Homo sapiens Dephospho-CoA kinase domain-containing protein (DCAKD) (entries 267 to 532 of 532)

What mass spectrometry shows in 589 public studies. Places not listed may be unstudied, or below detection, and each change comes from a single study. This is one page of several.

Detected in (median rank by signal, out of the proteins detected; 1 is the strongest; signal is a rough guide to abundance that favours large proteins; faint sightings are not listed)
• A-498 cells; rank 4000 of 7400 (1 study)
• peripheral blood leukemia cells; rank 3500 of 5600 (3 studies, 3400 to 3800)
• U937 cells; rank 4000 of 7300 (1 study)
• skin organoid epidermis; rank 3900 of 7100 (1 study)
• prefrontal cortex; rank 4300 of 8500 (1 study)
• A549-ACE2 cells; rank 3400 of 5100 (1 study)
• urinary bladder; rank 3200 of 4600 (1 study)
• A549 cells; rank 4100 of 7500 (12 studies, middle half 3100 to 4800)
• cholangiocytes; rank 4100 of 7500 (1 study)
• pancreatic stroma; rank 3400 of 5300 (1 study)
• bladder cancer cell lines; rank 3300 of 4900 (1 study)
• 293T cells; rank 4100 of 7600 (1 study)
• KYSE-270 cells; rank 4300 of 8300 (1 study)
• SUM159PT cells; rank 3800 of 6400 (1 study)
• liver sinusoidal endothelial cells; rank 3900 of 6800 (1 study)
• HCCLM3 cells; rank 3600 of 5800 (1 study)
• 293T cells (Homo sapiens with Severe acute respiratory syndrome coronavirus 2); rank 4200 of 7600 (1 study)
• osteoblasts; rank 4000 of 7100 (1 study)
• A549-ACE2 cells (Homo sapiens with Severe acute respiratory syndrome coronavirus 2); rank 3400 of 5200 (1 study)
• pancreatic duct-like organoids; rank 3400 of 5200 (2 studies, 2700 to 4200)
• LPS141 cells; rank 3900 of 6600 (1 study)
• proximal tubular epithelial cells; rank 3800 of 6400 (1 study)
• iPSC-derived microglia; rank 3900 of 6700 (2 studies, 3600 to 4300)
• PANC-1 cells; rank 4400 of 8200 (2 studies, 3400 to 5400)
• HEK293T cells (Homo sapiens with Severe acute respiratory syndrome coronavirus 2); rank 3500 of 5200 (1 study)
• DKFZ-BT66 cells; rank 3700 of 5700 (1 study)
• LS1034 cells; rank 4300 of 7900 (1 study)
• Flp-In 293 cells; rank 4200 of 7700 (1 study)
• melanoma; rank 3800 of 6100 (2 studies, 3300 to 4300)
• COR-L24 cells; rank 4500 of 8500 (1 study)
• CD8+ CAR-T cells; rank 3900 of 6400 (1 study)
• Huh7 cells (Homo sapiens with SARS coronavirus); rank 3900 of 6500 (1 study)
• LX-2 cells; rank 4200 of 7300 (2 studies, 4000 to 4400)
• U251 cells; rank 4000 of 6600 (2 studies, 3200 to 4900)
• IGROV1 cells; rank 3500 of 5200 (1 study)
• naive T cells; rank 3600 of 5400 (1 study)
• A375 cells; rank 4200 of 7400 (4 studies, 4200 to 5200)
• vertebra; rank 3700 of 5700 (1 study)
• GAMG cells; rank 4100 of 7000 (2 studies, 3900 to 4400)
• HMC3 cells; rank 4500 of 8100 (2 studies, 3800 to 5100)
• 1BR3-hTERT cells; rank 4300 of 7400 (1 study)
• T cells; rank 3600 of 5300 (2 studies, 3500 to 3700)
• valve interstitial cells; rank 4300 of 7600 (1 study)
• pluripotent stem cells; rank 3700 of 5600 (1 study)
• kidney tubulointerstitium; rank 4100 of 6800 (1 study)
• A431 cells; rank 4400 of 7900 (3 studies, 3000 to 4700)
• hippocampal graft (Homo sapiens with Mus musculus); rank 4400 of 7600 (1 study)
• jejunal enteroids; rank 4100 of 6700 (1 study)
• CD34+ hematopoietic stem/progenitor cells; rank 4200 of 7000 (1 study)
• THP-1 cells; rank 3900 of 6100 (4 studies, 2200 to 4400)
• A2780 cells; rank 4000 of 6300 (2 studies, 3100 to 4900)
• endothelial colony forming cells; rank 4600 of 8300 (1 study)
• enteroids; rank 4000 of 6300 (1 study)
• MFM223 and MDA-MB-231 cells; rank 4200 of 6900 (1 study)
• organotypic epidermis; rank 4200 of 6700 (1 study)
• iPSC-derived retinal pigment epithelium; rank 4400 of 7600 (1 study)
• Huh7 cells; rank 4400 of 7500 (6 studies, 2600 to 5700)
• OECM-1 cells; rank 4200 of 6700 (1 study)
• jejunal mucosa; rank 4100 of 6400 (1 study)
• ovarian clear cell carcinoma cells; rank 4000 of 6100 (1 study)
• Huh7 cells (Homo sapiens with MERS coronavirus); rank 4300 of 6900 (1 study)
• osteosarcoma cells; rank 4300 of 7100 (1 study)
• MEL202 R625G-DEG cells; rank 4600 of 7900 (1 study)
• HCT116 cells; rank 4800 of 8500 (6 studies, 4000 to 6300)
• Huh7 cells (Homo sapiens with Severe acute respiratory syndrome coronavirus 2); rank 4600 of 7600 (1 study)
• LNCaP AI cells; rank 4300 of 6700 (1 study)
• placenta barrier model; rank 4400 of 7000 (1 study)
• cervical squamous cell carcinoma cells; rank 4200 of 6300 (1 study)
• OVCAR-8 cells; rank 4200 of 6300 (2 studies, 4000 to 4400)
• LS180 cells; rank 5500 of 11000 (1 study)
• KM12SM cells; rank 4400 of 6700 (1 study)
• HFFF-TERT fibroblasts (Homo sapiens with Human betaherpesvirus 5); rank 4200 of 6200 (1 study)
• OCI-Ly1 cells; rank 4800 of 7900 (1 study)
• DU145 cells; rank 4200 of 6000 (1 study)
• renal proximal tubular epithelial cells; rank 4700 of 7500 (1 study)
• hTERT RPE-1 cells; rank 4800 of 7800 (2 studies, 4700 to 4900)
• cancer cell lines; rank 4700 of 7300 (1 study)
• renal proximal tubular epithelial cells (Homo sapiens with BK polyomavirus); rank 4700 of 7500 (1 study)
• OPM-2 cells; rank 4900 of 8100 (1 study)
• PSN1 cells; rank 5200 of 8900 (1 study)
• kidney tubular epithelial cells; rank 5300 of 9200 (1 study)
• pericytes; rank 4500 of 6500 (1 study)
• Calu-3 cells (Homo sapiens with Severe acute respiratory syndrome coronavirus 2); rank 4900 of 7400 (1 study)
• TIG-3 cells; rank 4600 of 6700 (1 study)
• lung; rank 5600 of 9800 (2 studies, 5500 to 5700)
• LM2 cells; rank 4900 of 7400 (1 study)
• pancreatic tumor; rank 5200 of 8200 (2 studies, 4700 to 5800)
• iPSC-derived macrophages; rank 5600 of 9100 (1 study)
• trophectoderm-like cells; rank 5500 of 8600 (1 study)
• ARPE-19 cells; rank 5400 of 8300 (1 study)
• MDA-MB-468 cells; rank 5600 of 8800 (2 studies, 4600 to 6500)
• NALM-6 cells; rank 5400 of 8100 (1 study)
• BLM cells; rank 5300 of 7700 (1 study)
• gastric cancer cell lines; rank 5200 of 7500 (1 study)
• SK-MEL-28 cells; rank 6600 of 11000 (1 study)
• embryoid bodies; rank 6200 of 9500 (1 study)
• 1321N1 cells; rank 7000 of 11000 (1 study)

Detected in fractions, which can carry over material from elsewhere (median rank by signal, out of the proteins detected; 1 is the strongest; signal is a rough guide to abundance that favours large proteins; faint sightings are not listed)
• NB-EBC1 cells, plasma membrane; rank 400 of 5000 (1 study)
• retinal pigment epithelium, mitochondria-enriched fraction; rank 380 of 4100 (1 study)
• HEK293T cells, REEP5-positive ER membrane vesicles; rank 410 of 3700 (1 study)
• NGP cells, plasma membrane; rank 570 of 5500 (1 study)
• NLF cells, plasma membrane; rank 540 of 4300 (1 study)
• IMR-5 cells, plasma membrane; rank 630 of 4500 (1 study)
• HEK293 cells, mitochondria; rank 790 of 7000 (2 studies, 460 to 1100)
• HEK293T cells, SEC61b-positive ER membrane vesicles; rank 420 of 1700 (1 study)
• lung adenocarcinoma cell lines, membranes; rank 580 of 2200 (1 study)
• HEK293F cells, microsomes; rank 840 of 3500 (1 study)
• angular gyrus, sarkosyl-insoluble fraction; rank 1400 of 7500 (1 study)
• SH-SY5Y cells, plasma membrane; rank 1100 of 4600 (1 study)
• naive pluripotent stem cells, chromatin; rank 1200 of 5600 (1 study)
• neuroblastoma xenograft, plasma membrane; rank 1100 of 4300 (1 study)
• SK-N-AS cells, plasma membrane; rank 1300 of 4400 (1 study)
• SK-N-BE(2)-C cells, plasma membrane; rank 1400 of 4900 (1 study)
• NBL-S cells, plasma membrane; rank 1400 of 4800 (1 study)
• glioblastoma cells, mitochondria-associated membranes; rank 2000 of 7500 (1 study)
• metastatic melanoma tissue, extracellular vesicles; rank 1800 of 6000 (1 study)
• A549 cells, early endosomes (Homo sapiens with Influenza A virus); rank 2000 of 7400 (1 study)

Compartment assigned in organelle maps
• endoplasmic reticulum; MRC-5 cells, liver, HEK293 cells, SGBS adipocytes, U2OS cells, iNeurons
• plasma membrane; HCC827 cells, NCI-H322 cells

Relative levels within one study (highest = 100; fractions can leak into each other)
• hepatocytes 100, hepatic stellate cells 38, liver sinusoidal endothelial cells 18, Kupffer cells 17
• foreskin fibroblasts 100, embryoid bodies 64, embryonic stem cells 48
• HEK293T cells 100, SK-N-AS cells 82, Jurkat cells 74, CAL-33 cells 34
• adipocytes 100, white adipose tissue 65, stromal vascular fraction 36
• HepG2 cells 100, SNU-182 cells 78, SNU-387 cells 65, PLC/PRF/5 cells 56, down to HLE cells 14
• Jurkat cells 100, MCF7 cells 79, K562 cells 68, LPS141 cells 58, down to SK-MEL-147 cells 25
• HepG2 cells 100, SNU-182 cells 78, SNU-387 cells 64, PLC/PRF/5 cells 56, down to PH5CM-LTb1 cells 7
• GIN28 cells 100, astrocytes 97, GIN31 cells 59, GIN8 cells 39
• astrocytes membranes 100, GIN28 cells membranes 67, GIN31 cells membranes 59, GIN8 cells membranes 39
• MOLM-16 cells 100, K562 cells 75, NOMO-1 cells 22
• fractions of HEK293T cells: REEP5-positive ER membrane vesicles 100, microsomes 13, whole 8
• fractions of HEK293T cells: SEC61b-positive ER membrane vesicles 100, microsomes 22, whole 11

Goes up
• 22Rv1 prostate cancer cells vs benign RWPE-1 cells, both in MEM, in human 22Rv1 prostate cancer cells vs human RWPE-1 benign prostate epithelial cells: 3x (n=3)
• A922500 (DGAT1 inhibitor, 72 h) vs untreated, in human A375 melanoma cells: 2x (n=3)
• cisplatin vs dimethylformamide vehicle, in human A549 lung carcinoma cells: 1.6x (n=5)
• TGS1 knockdown vs control shRNA, in human acute myeloid leukaemia cells: 1.6x (n=3)
• adipogenic differentiation (14 days) vs undifferentiated, in human bone marrow-derived mesenchymal stromal cells expanded in culture: 3.7x (n=5)
• day 25 vs day 0 of differentiation, in human cerebral organoids derived from stem cells: 1.4x (n=4)
• cortical organoids (IDMA medium) vs undifferentiated iPSCs, in 10-week cortical organoids differentiated from human induced pluripotent stem cells vs human induced pluripotent stem cells (UCLiOO017-A-1 line): 1.6x (n=3)
• cortical organoids (BrainPhys medium) vs undifferentiated iPSCs, in 10-week cortical organoids differentiated from human induced pluripotent stem cells vs human induced pluripotent stem cells (UCLiOO017-A-1 line): 1.5x (n=3)
• 30 days of differentiation vs undifferentiated stem cells, in human neocortex-derived neuroepithelial stem cell cultures: 2.9x (n=3)
• 60 days of differentiation vs undifferentiated stem cells, in human neocortex-derived neuroepithelial stem cell cultures: 4.5x (n=3)
• 90 days of differentiation vs undifferentiated stem cells, in human neocortex-derived neuroepithelial stem cell cultures: 4.6x (n=3)
• 120 days of differentiation vs undifferentiated stem cells, in human neocortex-derived neuroepithelial stem cell cultures: 5.2x (n=2)
• rosiglitazone vs solvent control, in adipocytes differentiated in culture from stromal vascular fraction cells of human subcutaneous adipose tissue: 1.8x (n=7)
• hypoxia (1% O2, 1 week) vs normoxia (21% O2), in human HEK293 wild-type cells: 1.5x (n=3)
• Torin2 (24 h) vs DMSO, in human HMC3 microglial cells: 1.8x (n=3)
• Inflachromene (5 days) vs untreated, in proliferative early-passage human IMR90 lung fibroblasts: 1.5x (n=3)
• Ngn2-induced neurons (18 days) vs hiPSCs, in human hiPSC-derived Ngn2-induced neurons vs human hiPSCs: 2.4x (n=2)
• day 2 vs day 0 of neuronal differentiation, in H9 human embryonic stem cells differentiating into induced neurons by NGN2 induction: 1.5x (n=2)
• day 4 vs day 0 of neuronal differentiation, in H9 human embryonic stem cells differentiating into induced neurons by NGN2 induction: 2x (n=2)
• day 6 vs day 0 of neuronal differentiation, in H9 human embryonic stem cells differentiating into induced neurons by NGN2 induction: 2.3x (n=2)
• day 8 vs day 0 of neuronal differentiation, in H9 human embryonic stem cells differentiating into induced neurons by NGN2 induction: 2.9x (n=2); this study has 2 more such comparisons
• 9 days of differentiation vs undifferentiated iPSCs, in human iPSC-derived NGN2-induced glial-free excitatory neurons (igNeurons) differentiated from iPSCs: 2.3x (n=3)
• day 40 neurons vs undifferentiated iPSCs, in human iPSC-derived NGN2-induced glial-free excitatory neurons (igNeurons) differentiated from iPSCs: 2.1x (n=3)
• ATG12 knockout vs wild type, in human H9 embryonic stem cell-derived induced neurons at day 20 of differentiation: 1.3x (n=4)
• day 7 of neuronal induction vs undifferentiated iPSCs, in human iPSC-derived cells carrying doxycycline-inducible NGN2, cultured feeder-free: 1.7x (n=3)
• day 14 of neuronal induction vs undifferentiated iPSCs, in human iPSC-derived cells carrying doxycycline-inducible NGN2, cultured feeder-free: 1.9x (n=3)
• iPSC 201B7 vs parental dermal fibroblasts, in human induced pluripotent stem cells 201B7 vs human dermal fibroblasts HDF1388 in culture: 1.7x (n=3)
• day 60 vs day 5 of maturation, cTnC D65A mutant, in human iPSC-derived cardiomyocytes: 2.3x (n=3)
• day 7 of neuronal differentiation vs undifferentiated iPSCs, in human KOLF2.1J iPSCs differentiated into neurons in culture: 1.5x (n=5)
• day 28 of neuronal differentiation vs undifferentiated iPSCs, in human KOLF2.1J iPSCs differentiated into neurons in culture: 1.6x (n=5)
• day 5 vs day 0 of doxycycline-induced NGN3 differentiation, in human NGN3-inducible iPSC-derived neurons (NGN3m line) differentiated in culture: 1.6x (n=3)
• day 7 of differentiation vs day 0 iPSCs, in human Ff-I01 iPSCs differentiated into hepatocyte-like cells in 2D culture: 2.2x (n=3)
• day 9 of differentiation vs day 0 iPSCs, in human Ff-I01 iPSCs differentiated into hepatocyte-like cells in 2D culture: 2.7x (n=3)
• day 11 of differentiation vs day 0 iPSCs, in human Ff-I01 iPSCs differentiated into hepatocyte-like cells in 2D culture: 2.6x (n=3)
• day 13 of differentiation vs day 0 iPSCs, in human Ff-I01 iPSCs differentiated into hepatocyte-like cells in 2D culture: 2.6x (n=3); this study has 2 more such comparisons
• differentiation day 4 (96 h) vs proliferating myoblasts (day -1), in immortalized human KM155C25 skeletal muscle satellite cells: 1.4x (n=3)
• LNCaP prostate cancer cells vs benign RWPE-1 cells, both in MEM, in human LNCaP prostate cancer cells vs human RWPE-1 benign prostate epithelial cells: 2.4x (n=3)
• day 15 of differentiation vs day 0, wild type, in human LUHMES cells differentiated towards neurons in culture: 1.6x (n=3)
• long-term estrogen-deprived (LTED) vs parental, both serum-starved and unstimulated, in human MCF7 breast cancer cells: 1.7x (n=3)
• tamoxifen-resistant (TAMR) vs parental, both serum-starved and unstimulated, in human MCF7 breast cancer cells: 1.8x (n=3)
• long-term estrogen-deprived (LTED) cells in their own estrogen-free medium vs parental cells in normal medium, in human MCF7 breast cancer cells: 2.3x (n=3)
• tamoxifen-resistant (TAMR) cells with 4-hydroxytamoxifen vs parental cells in normal medium, in human MCF7 breast cancer cells: 1.6x (n=3)
• long-term estrogen deprivation vs parental regular medium, in human MCF7 breast cancer cells: 3x (n=3)
• cisplatin-resistant vs cisplatin-sensitive, in human MDA-MB-231 triple-negative breast cancer cells: 1.6x (n=3)
• palbociclib (7 days) vs DMSO, in serum-containing medium, in human MDA-MB-231 breast cancer cells: 1.6x (n=2)
• palbociclib (7 days) vs DMSO, serum-free medium for the last 24 h, in human MDA-MB-231 breast cancer cells: 1.5x (n=3)
• IGF1 supplementation vs none, day 5 of differentiation, in primary human myotubes differentiated in culture from skeletal muscle myoblasts in serum-free medium: 2.1x (n=4)
• IGF1 supplementation vs none, day 7 of differentiation, in primary human myotubes differentiated in culture from skeletal muscle myoblasts in serum-free medium: 2.1x (n=4)
• IGF1 supplementation vs none, day 8 of differentiation, in primary human myotubes differentiated in culture from skeletal muscle myoblasts in serum-free medium: 1.8x (n=4)
• DOT1L inhibitor plus EZH2 inhibitor vs DMSO, in human OCI-Ly18 diffuse large B cell lymphoma cells: 1.8x (n=4)
• PRLX-93936 (500 nM, 10 h) vs DMSO, in human PANC-1 pancreatic cancer cells: 1.6x (n=3)
• PC3 prostate cancer cells vs benign RWPE-1 cells, both in MEM, in human PC3 prostate cancer cells vs human RWPE-1 benign prostate epithelial cells: 2.3x (n=3)
• STAU1 knockdown vs control, in human RD embryonal rhabdomyosarcoma cells: 2.3x (n=3)
• day 3 vs day 0 of neuronal induction, 2D culture, in human ReNcell neural stem cells differentiated into neurons: 2x (n=2)
• day 8 vs day 0 of neuronal induction, 2D culture, in human ReNcell neural stem cells differentiated into neurons: 3x (n=2)
• day 18 vs day 0 of neuronal induction, 2D culture, in human ReNcell neural stem cells differentiated into neurons: 3.1x (n=2)
• day 8 vs day 0 of neuronal induction, 3D culture, in human ReNcell neural stem cells differentiated into neurons: 1.7x (n=2)
• day 18 vs day 0 of neuronal induction, 3D culture, in human ReNcell neural stem cells differentiated into neurons: 1.9x (n=2)
• HFrEF without right ventricular dysfunction vs non-failing donor hearts, in right ventricular myocardium of human hearts: 1.6x (n=10)
• 10 µM TBBPS vs DMSO (8 days), in in vitro differentiated human SGBS adipocytes: 1.7x (n=4)
• 10 µM TCBPS vs DMSO (8 days), in in vitro differentiated human SGBS adipocytes: 1.8x (n=4)
• differentiated vs undifferentiated, wild type, in human SH-SY5Y neuroblastoma cells: 2x (n=3)
• retinoic acid in 10% FBS for 6 days vs undifferentiated, in human SH-SY5Y neuroblastoma cells: 4.1x (n=3)
• retinoic acid then retinoic acid plus TPA in 10% FBS for 6 days vs undifferentiated, in human SH-SY5Y neuroblastoma cells: 3.4x (n=3)
• retinoic acid in 3% FBS for 6 days vs undifferentiated, in human SH-SY5Y neuroblastoma cells: 3.4x (n=3)
• differentiation for 10 days vs undifferentiated, wild type, in human SH-SY5Y neuroblastoma cells: 1.6x (n=3)
• PMA-differentiated M0 macrophages vs undifferentiated THP-1 monocytes, in PMA-differentiated human THP-1 macrophages vs human THP-1 cells: 1.7x (n=3)
• 32 °C vs 37 °C in CPSF6 knockdown cells, in human U-2 OS osteosarcoma cells: 1.5x (n=4)

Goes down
• triple-negative breast tumor vs matched adjacent non-tumor tissue, in surgically resected breast tissue from patients with triple-negative breast cancer: 2.1x (n=9)
• SARS-CoV-2 infection vs mock, both vehicle-treated, in primary normal human bronchial epithelial cells (NHBE) grown in culture: 1.5x (n=6)
• 3D culture vs 2D culture, in human C3A hepatocellular carcinoma cells: 1.5x (n=3)
• hESC-macrophage engraftment vs no macrophages, day 3, in engineered cardiac microtissues from human embryonic stem cell-derived cardiomyocytes and fibroblasts: 1.9x (n=7)
• differentiated cells vs stem cells, in differentiated epithelial cells of human colon organoids grown in vitro vs stem cells of human colon organoids grown in vitro: 1.6x (n=3)
• neoplastic parenchyma vs histologically healthy acinar parenchyma, in microdissected parenchymal regions of pancreas from pancreatic ductal adenocarcinoma patients: 2.2x (n=9)
• p53 signature vs FOXJ1-negative epithelium, in laser-microdissected epithelial cells from human fallopian tube lesions and high-grade serous carcinoma: 1.8x (n=5)
• invasive carcinoma vs FOXJ1-negative epithelium, in laser-microdissected epithelial cells from human fallopian tube lesions and high-grade serous carcinoma: 2.1x (n=6)
• BRG1 knockout after 8 months vs early time point, in human HCT116 colorectal cancer cells: 1.6x (n=2)
• chronic heat stress 39 °C for 1 day vs 37 °C, wild type, in human HEK293T cells: 1.6x (n=3)
• chronic heat stress 39 °C for 1 day vs 37 °C, Hsp90α knockout, in human HEK293T cells: 1.7x (n=3)
• 25 µM mitragynine (24 h) vs DMSO vehicle, in human HT-29 colorectal adenocarcinoma cells: 1.7x (n=5)
• lesional psoriasis skin vs healthy control skin, in laser-microdissected inner epidermis (excluding stratum corneum) of human skin biopsies: 1.6x (n=8)
• chronic BRAF-inhibitor resistant vs parental, both DMSO-treated, in human K029A melanoma cells: 1.4x (n=3)
• lymphocyte-rich hepatocellular carcinoma vs adjacent normal tissue, in formalin-fixed paraffin-embedded liver tissue from patients with hepatocellular carcinoma: 3.3x (n=13)
• M1 macrophages vs monocytes, in monocyte-derived myeloid cells from healthy human blood donors vs monocytes from healthy human blood donors: 2.6x (n=3)
• HPV8 E7 expression vs empty vector, in human N/TERT keratinocytes grown on fibronectin-coated dishes for 96 h: quantified only in Empty vector (n=6)
• 500 nM brequinar (7 days) vs DMSO, in human PaTu-8902 pancreatic cancer cells: 1.3x (n=3)
• 5 uM brequinar (7 days) vs DMSO, in human PaTu-8902 pancreatic cancer cells: 1.6x (n=3)
• signet ring carcinoma cells vs non-cancerous epithelial cells, in laser-microdissected cells from formalin-fixed prostate tissue of a patient with signet ring cell carcinoma: 3.3x (n=3)
• palbociclib alone (enlarged) vs palbociclib plus Torin1 for 6 days, in human RPE1 cells arrested in G1 with palbociclib: 1.4x (n=3)
• temozolomide for 21 days vs untreated, in human U251 glioblastoma cells under continuous temozolomide treatment: 1.7x (n=5)
• etoposide-resistant WERI-ETOR vs parental WERI-RB1, in human WERI-RB1 retinoblastoma cells: 1.8x (n=5)

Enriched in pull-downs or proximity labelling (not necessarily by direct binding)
• NDUFA9 pull-down vs mitochondrial-targeted control, empty vector, DMSO, in streptavidin pull-downs of mitochondrial fractions from human cultured cells expressing TurboID (BF) fusions: 2x (n=3)
• ATP5A pull-down vs mitochondrial-targeted control, empty vector, DMSO, in streptavidin pull-downs of mitochondrial fractions from human cultured cells expressing TurboID (BF) fusions: 2.4x (n=3)
• TXNDC15-GFP pull-down vs control IP, in GFP pull-downs from human cultured epithelial cells: 550x (n=2)
• x-alk-IAA probe with UV vs without UV, in neutravidin pull-downs of clicked probe-labeled proteins from human epithelial cancer cells: quantified only in x-alk-IAA UV (n=4)
• V5-MOSPD2 pull-down vs untagged control pull-down, in anti-V5 nanobody pull-downs from Toxoplasma gondii ME49-infected human foreskin fibroblasts: quantified only in V5-MOSPD2 bait (n=2)
• SLC6A8 wild-type pull-down vs GFP alone, in Strep-Tactin pull-downs from human HEK293 Jump-In cells expressing Strep-HA tagged bait: quantified only in SLC6A8 WT (n=2)
• FLAG-TOM20 pull-down vs control pull-down, in anti-FLAG pull-downs of mitochondria from human HEK293 Flp-In T-REx cells: 3x (n=4)
• GFP-NRBP1 pull-down vs wild-type cells (no GFP), untreated, in anti-GFP pull-downs from human HEK293 cells: 2.4x (n=5, technical repeats)
• FAM134C homodimer pull-down vs Venus fragments alone, in anti-GFP pull-downs from human HEK293T cells transiently expressing split-Venus fragments: quantified only in FAM134C homodimer (n=3)
• FAM134B BiCAP pull-down vs control vector pull-down, in anti-GFP BiCAP pull-downs from human HEK293T cells co-expressing V1 and V2 constructs: 4x (n=3)
• GPER1-APEX2 with estradiol vs APEX2-NES control, in streptavidin pull-downs of biotinylated proteins from human HEK293T cells transiently expressing APEX2 fusion proteins: 2.8x (n=3)
• PLD3-FLAG pull-down vs untagged PLD3 control, in anti-FLAG pull-downs from human HEK293T cells co-expressing PLD3 and FICD: quantified only in PLD3-FLAG bait (n=3)
• split TurboID tau repeat domain proximity labeling vs mock transfection, in streptavidin pull-downs of biotinylated proteins from human HEK293T cells: quantified only in split TurboID TauRD (n=6)
• TOMM22-FLAG pull-down vs empty vector pull-down, both after tBu-PhoX crosslinking, in anti-FLAG pull-downs from mitochondria of human HEK293T cells: 17x (n=5)
• ER-tag anti-HA IP vs control-tag IP, in human HEK293T cells expressing EMC3-mScarlet epitope-tag constructs: 38x (n=3)
• probe 5b (2 µM, 1 h) vs DMSO, in probe-labelled proteins enriched by NeutrAvidin pull-down from human Jurkat cells: 4.9x (n=3)
• surface-biotinylated capture vs control capture, hypoxia, in streptavidin pull-downs from patient-derived glioblastoma culture U3017MG: quantified only in Surface hypoxia (n=3)
• endocytosed biotinylated capture vs control capture, hypoxia, in streptavidin pull-downs from patient-derived glioblastoma culture U3017MG: quantified only in Endocytosed hypoxia (n=3)
• mouse anti-ITM2B pull-down vs mouse IgG control, in anti-ITM2B immunoprecipitates from post-mortem human retina: 8.3x (n=3, technical repeats)
• OB-b3 probe (1 µM) vs null probe (20 µM), in biotin-azide Neutravidin pull-downs of photo-crosslinked probe-labelled proteins from human SJSA-1 cells: quantified only in OB-b3 probe (n=4)
• OP-1 probe (10 µM) vs null probe (20 µM), in biotin-azide Neutravidin pull-downs of photo-crosslinked probe-labelled proteins from human SJSA-1 cells: quantified only in OP-1 probe (n=4)
• PP-2 probe (5 µM) vs null probe (20 µM), in biotin-azide Neutravidin pull-downs of photo-crosslinked probe-labelled proteins from human SJSA-1 cells: quantified only in PP-2 probe (n=4)
• HA-NPHP4 S862N pull-down vs HA-GFP alone, in anti-HA pull-downs from human SK-N-BE2 neuroblastoma cells expressing HA-tagged proteins: quantified only in NPHP4 S862N (n=4)
• NS2A BioID vs negative control, in BioID proximity-labelled proteins from human T-REx HEK293 cells: 7.9x (n=3)
• NS4A BioID vs negative control, in BioID proximity-labelled proteins from human T-REx HEK293 cells: 12x (n=4)
• NS4B BioID vs negative control, in BioID proximity-labelled proteins from human T-REx HEK293 cells: 10x (n=4)

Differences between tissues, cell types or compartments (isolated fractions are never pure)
• primary adipocytes vs stromal vascular fraction, in Homo sapiens: 2.7x higher (n=7)
• membrane/organelle fraction vs cytosol, resting cells, in Homo sapiens CD4+ T cells: 3.3x higher (n=3)
• isolated cerebral vessels vs bulk cortical tissue, in cortical brain tissue of healthy adult humans: 6.1x higher (n=4)
• foreskin fibroblasts vs H9 embryonic stem cells, in Homo sapiens: 2x higher (n=3)
• HCT116 vs HCT15 cells, both with BSA vehicle, in Homo sapiens: 2.5x lower (n=6)
• nuclear fraction vs cytoplasmic fraction, in Homo sapiens HEK293F cells: 1.7x lower (n=4)
• microsomes vs cell lysate, in human HEK293T cells expressing cleavable epitope-tagged REEP5: 1.5x higher (n=3)
• microsomes vs cell lysate, in human HEK293T cells expressing cleavable epitope-tagged SEC61b: 1.6x higher (n=3)
• hepatic stellate cells vs hepatocytes, in Homo sapiens: 2.5x lower (n=3)
• HepG2 cells vs PH5CH hepatocytes, in Homo sapiens: 6.3x higher (n=3)
• HUVECs vs iPSCs, in Homo sapiens: 2.4x lower (n=3)
• neurites vs somata, wild-type ZNF804A, in Homo sapiens iPSC-derived cortical neurons: 1.6x lower (n=5)
• KURAMOCHI vs NIHOVCAR3 cells, in Homo sapiens: 3.2x lower (n=6)
• KURAMOCHI vs CAOV3 cells, in Homo sapiens: 4x lower (n=6)
• CD44-negative GLAST-negative oligodendrocyte-like cells vs CD44-positive GLAST-positive astrocyte-like cells, in sorted cells of the IDH1-mutant astrocytoma-derived line LGG275 after growth factor withdrawal: 1.8x lower (n=3)
• liver sinusoidal endothelial cells vs hepatocytes, in Homo sapiens: 5.5x lower (n=3)
• islets vs exocrine tissue, non-pregnant, in Homo sapiens: 1.5x higher (n=6)
• whole adipose tissue vs stromal vascular fraction, in Homo sapiens: 1.7x higher (n=7)